**Ribonucleoside-diphosphate reductase subunit M2 (RnrS), Drosophila melanogaster**

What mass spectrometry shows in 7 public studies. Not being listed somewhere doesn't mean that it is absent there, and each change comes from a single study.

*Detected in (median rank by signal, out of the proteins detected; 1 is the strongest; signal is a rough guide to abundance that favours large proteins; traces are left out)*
S2R+ cells	#340 of 4200 (1 study)
preblastoderm embryo extract	#280 of 2500 (1 study)
S2 cells (Drosophila melanogaster with Cricket paralysis virus)	#520 of 1400 (1 study)
S2 cells	#590 of 1400 (1 study)
prepupa	#2800 of 6900 (1 study)

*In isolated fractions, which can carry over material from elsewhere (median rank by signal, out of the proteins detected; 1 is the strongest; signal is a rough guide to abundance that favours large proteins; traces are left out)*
L2-4 cells, cytoplasm	#290 of 3300 (1 study)
L2-4 cells, membranes	#530 of 3900 (1 study)
L2-4 cells, soluble nuclear extract	#610 of 3800 (1 study)
L2-4 cells, chromatin	#620 of 3400 (1 study)

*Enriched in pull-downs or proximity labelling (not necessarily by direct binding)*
Stwl antibody pull-down vs rabbit IgG control pull-down [anti-Stwl immunoprecipitates from Drosophila Kc167 cells]: 3.8-fold (n=3)
dSTING-MiniTurbo pull-down vs EGFP control [streptavidin pull-downs of biotinylated proteins from Drosophila S2 cells]: 3.5-fold (n=6)